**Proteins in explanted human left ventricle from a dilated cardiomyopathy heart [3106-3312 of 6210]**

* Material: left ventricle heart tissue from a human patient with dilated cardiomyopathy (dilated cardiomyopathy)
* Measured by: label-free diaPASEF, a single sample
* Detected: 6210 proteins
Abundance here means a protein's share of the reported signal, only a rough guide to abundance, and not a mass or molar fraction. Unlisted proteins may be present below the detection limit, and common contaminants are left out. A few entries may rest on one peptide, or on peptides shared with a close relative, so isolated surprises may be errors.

3106. ELMO1 [Q92556] — 35 ppm
3107. NDUFAF7 [Q7L592] — 35 ppm
3108. PRXL2B [Q8TBF2] — 35 ppm
3109. C1R [P00736] — 35 ppm
3110. POLR2B [P30876] — 35 ppm
3111. ZFYVE19 [Q96K21] — 35 ppm
3112. ARRB2 [P32121] — 35 ppm
3113. AMOTL2 [Q9Y2J4] — 35 ppm
3114. STAU1 [O95793] — 35 ppm
3115. ATP6V1D [Q9Y5K8] — 35 ppm
3116. NUDT8 [Q8WV74] — 35 ppm
3117. HHAT [Q5VTY9] — 35 ppm
3118. SLC1A2 [P43004] — 35 ppm
3119. GNPDA2 [Q8TDQ7] — 34 ppm
3120. RAP1GDS1 [P52306] — 34 ppm
3121. HOOK3 [Q86VS8] — 34 ppm
3122. BIN1 [O00499] — 34 ppm
3123. MTMR6 [Q9Y217] — 34 ppm
3124. CIAO3 [Q9H6Q4] — 34 ppm
3125. FITM1 [A5D6W6] — 34 ppm
3126. PQBP1 [O60828] — 34 ppm
3127. CNTN1 [Q12860] — 34 ppm
3128. BRI3BP [Q8WY22] — 34 ppm
3129. MYG1 [Q9HB07] — 34 ppm
3130. ZNF207 [O43670] — 34 ppm
3131. NDE1 [Q9NXR1] — 34 ppm
3132. FRMD3 [A2A2Y4] — 34 ppm
3133. LRG1 [P02750] — 34 ppm
3134. DNAJB5 [O75953] — 34 ppm
3135. SHROOM3 [Q8TF72] — 34 ppm
3136. PTPN23 [Q9H3S7] — 34 ppm
3137. MAP2K4 [P45985] — 34 ppm
3138. DNAH5 [Q8TE73] — 34 ppm
3139. ARMCX3 [Q9UH62] — 34 ppm
3140. HK2 [P52789] — 34 ppm
3141. UAP1/UAP1L1 [Q16222] — 34 ppm
3142. PBLD [P30039] — 34 ppm
3143. TIA1/TIAL1 [P31483] — 34 ppm
3144. ACOX3 [O15254] — 34 ppm
3145. SAFB2/SAFB [Q14151] — 34 ppm
3146. PCM1 [Q15154] — 34 ppm
3147. PNN [Q9H307] — 34 ppm
3148. CNPY4 [Q8N129] — 34 ppm
3149. SUMF2 [Q8NBJ7] — 34 ppm
3150. PPP6R2 [O75170] — 34 ppm
3151. CERT1 [Q9Y5P4] — 34 ppm
3152. RPIA [P49247] — 34 ppm
3153. PRPSAP1 [Q14558] — 34 ppm
3154. MVB12A [Q96EY5] — 34 ppm
3155. MAP1A [P78559] — 34 ppm
3156. U2SURP [O15042] — 34 ppm
3157. DTNB/DTNA [O60941] — 34 ppm
3158. RUFY1 [Q96T51] — 34 ppm
3159. KIF1C/KIF13A/KIF13B [O43896] — 34 ppm
3160. SEPTIN4 [O43236] — 34 ppm
3161. CTSC [P53634] — 34 ppm
3162. GSTZ1 [O43708] — 34 ppm
3163. PLVAP [Q9BX97] — 34 ppm
3164. VKORC1L1 [Q8N0U8] — 34 ppm
3165. RGS6 [P49758] — 34 ppm
3166. TRAPPC1 [Q9Y5R8] — 34 ppm
3167. SPAG7 [O75391] — 34 ppm
3168. PNPO [Q9NVS9] — 34 ppm
3169. EIPR1 [Q53HC9] — 34 ppm
3170. GRB7 [Q14451] — 34 ppm
3171. DBH [P09172] — 34 ppm
3172. CCDC22 [O60826] — 34 ppm
3173. DNAJB2 [P25686] — 34 ppm
3174. MRPS6 [P82932] — 34 ppm
3175. PSMD9 [O00233] — 33 ppm
3176. IFIT1 [P09914] — 33 ppm
3177. COG1 [Q8WTW3] — 33 ppm
3178. DCAF7 [P61962] — 33 ppm
3179. CDC5L [Q99459] — 33 ppm
3180. NBAS [A2RRP1] — 33 ppm
3181. IGHV1-8 [P0DP01] — 33 ppm
3182. IRF2BPL [Q9H1B7] — 33 ppm
3183. NUP54 [Q7Z3B4] — 33 ppm
3184. PGM3 [O95394] — 33 ppm
3185. TRAF2 [Q12933] — 33 ppm
3186. FHL3 [Q13643] — 33 ppm
3187. PCNA [P12004] — 33 ppm
3188. SMAP [O00193] — 33 ppm
3189. SYVN1 [Q86TM6] — 33 ppm
3190. DNAJA3 [Q96EY1] — 33 ppm
3191. FTH1 [P02794] — 33 ppm
3192. AGPS [O00116] — 33 ppm
3193. CRIP3 [Q6Q6R5] — 33 ppm
3194. L3HYPDH [Q96EM0] — 33 ppm
3195. CEP170 [Q5SW79] — 33 ppm
3196. WDR45B [Q5MNZ6] — 33 ppm
3197. MCU [Q8NE86] — 33 ppm
3198. GLRX5 [Q86SX6] — 33 ppm
3199. LAMTOR3 [Q9UHA4] — 33 ppm
3200. SLC25A46 [Q96AG3] — 33 ppm
3201. STK10 [O94804] — 33 ppm
3202. NOMO3/NOMO2 [P69849] — 33 ppm
3203. ARIH2 [O95376] — 33 ppm
3204. CMC2 [Q9NRP2] — 33 ppm
3205. MDP1 [Q86V88] — 33 ppm
3206. TMED5 [Q9Y3A6] — 33 ppm
3207. GID8 [Q9NWU2] — 33 ppm
3208. VPS26B [Q4G0F5] — 33 ppm
3209. UGDH [O60701] — 33 ppm
3210. MYCBP [Q99417] — 33 ppm
3211. ABCB8 [Q9NUT2] — 33 ppm
3212. BUD31 [P41223] — 33 ppm
3213. USP24 [Q9UPU5] — 33 ppm
3214. TUBG1 [P23258] — 33 ppm
3215. CCDC127 [Q96BQ5] — 33 ppm
3216. JCAD [Q9P266] — 33 ppm
3217. CLIC2 [O15247] — 33 ppm
3218. URM1 [Q9BTM9] — 33 ppm
3219. POGLUT3 [Q7Z4H8] — 33 ppm
3220. FGF12 [P61328] — 33 ppm
3221. ATP6V1E1 [P36543] — 33 ppm
3222. HAAO [P46952] — 33 ppm
3223. CLCC1 [Q96S66] — 33 ppm
3224. NAA50 [Q9GZZ1] — 33 ppm
3225. C11orf96 [Q7Z7L8] — 33 ppm
3226. EGFR [P00533] — 33 ppm
3227. F12 [P00748] — 32 ppm
3228. PCDH7 [O60245] — 32 ppm
3229. TMOD2 [Q9NZR1] — 32 ppm
3230. RABL6 [Q3YEC7] — 32 ppm
3231. CTBP1 [Q13363] — 32 ppm
3232. SRA1 [Q9HD15] — 32 ppm
3233. GNAO1 [P09471] — 32 ppm
3234. CLPX [O76031] — 32 ppm
3235. ISCA2 [Q86U28] — 32 ppm
3236. SNX17 [Q15036] — 32 ppm
3237. BNIP2 [Q12982] — 32 ppm
3238. ABCC9 [O60706] — 32 ppm
3239. PLEKHA7 [Q6IQ23] — 32 ppm
3240. RCC2 [Q9P258] — 32 ppm
3241. GPD1 [P21695] — 32 ppm
3242. CD276 [Q5ZPR3] — 32 ppm
3243. PODXL [O00592] — 32 ppm
3244. ARMC10 [Q8N2F6] — 32 ppm
3245. APLP2 [Q06481] — 32 ppm
3246. SPCS3 [P61009] — 32 ppm
3247. ZFR [Q96KR1] — 32 ppm
3248. PAXX [Q9BUH6] — 32 ppm
3249. SMAP2 [Q8WU79] — 32 ppm
3250. FNBP1L [Q5T0N5] — 32 ppm
3251. MRPL28 [Q13084] — 32 ppm
3252. ADCK5 [Q3MIX3] — 32 ppm
3253. THBS1 [P07996] — 32 ppm
3254. PFDN4 [Q9NQP4] — 32 ppm
3255. TNS3 [Q68CZ2] — 32 ppm
3256. TMEM223 [A0PJW6] — 32 ppm
3257. NOP56 [O00567] — 32 ppm
3258. TSPAN18 [Q96SJ8] — 32 ppm
3259. VSNL1 [P62760] — 32 ppm
3260. RMDN3 [Q96TC7] — 32 ppm
3261. TBCEL [Q5QJ74] — 32 ppm
3262. CCDC51 [Q96ER9] — 32 ppm
3263. CUL4B [Q13620] — 32 ppm
3264. MUL1 [Q969V5] — 32 ppm
3265. RAD23A/RAD23B [P54725] — 32 ppm
3266. BRCC3 [P46736] — 32 ppm
3267. BNIP1 [Q12981] — 32 ppm
3268. PRPF4 [O43172] — 32 ppm
3269. SMARCA2/SMARCA4 [P51531] — 32 ppm
3270. UBE2G1 [P62253] — 32 ppm
3271. TAX1BP1 [Q86VP1] — 32 ppm
3272. BRD4/BRD3 [O60885] — 32 ppm
3273. NUP133 [Q8WUM0] — 32 ppm
3274. CLINT1 [Q14677] — 32 ppm
3275. CNOT1 [A5YKK6] — 32 ppm
3276. BAD [Q92934] — 32 ppm
3277. EIF2B3 [Q9NR50] — 32 ppm
3278. UBE2O [Q9C0C9] — 32 ppm
3279. ATP6V0D1 [P61421] — 32 ppm
3280. MBOAT7 [Q96N66] — 32 ppm
3281. DHX36 [Q9H2U1] — 32 ppm
3282. NECAP2 [Q9NVZ3] — 32 ppm
3283. FYCO1 [Q9BQS8] — 32 ppm
3284. SLC35A4 [L0R6Q1] — 32 ppm
3285. STAT4 [Q14765] — 32 ppm
3286. WDR43 [Q15061] — 32 ppm
3287. SP100 [P23497] — 32 ppm
3288. IGLV6-57 [P01721] — 32 ppm
3289. GOSR1 [O95249] — 32 ppm
3290. DCAF6 [Q58WW2] — 31 ppm
3291. ERBIN [Q96RT1] — 31 ppm
3292. NUDT4 [Q9NZJ9] — 31 ppm
3293. STK38 [Q15208] — 31 ppm
3294. TUBGCP3 [Q96CW5] — 31 ppm
3295. CAD [P27708] — 31 ppm
3296. DCLK2 [Q8N568] — 31 ppm
3297. PI16 [Q6UXB8] — 31 ppm
3298. NUAK1 [O60285] — 31 ppm
3299. CFD [P00746] — 31 ppm
3300. RABGGTA [Q92696] — 31 ppm
3301. JPT2 [Q9H910] — 31 ppm
3302. GPC6 [Q9Y625] — 31 ppm
3303. TMEM231 [Q9H6L2] — 31 ppm
3304. RELA [Q04206] — 31 ppm
3305. RANBP3 [Q9H6Z4] — 31 ppm
3306. CYSTM1 [Q9H1C7] — 31 ppm
3307. MRPL10 [Q7Z7H8] — 31 ppm
3308. SKIC3 [Q6PGP7] — 31 ppm
3309. SLTM [Q9NWH9] — 31 ppm
3310. MYCT1 [Q8N699] — 31 ppm
3311. ITGA3 [P26006] — 31 ppm
3312. NEFM [P07197] — 31 ppm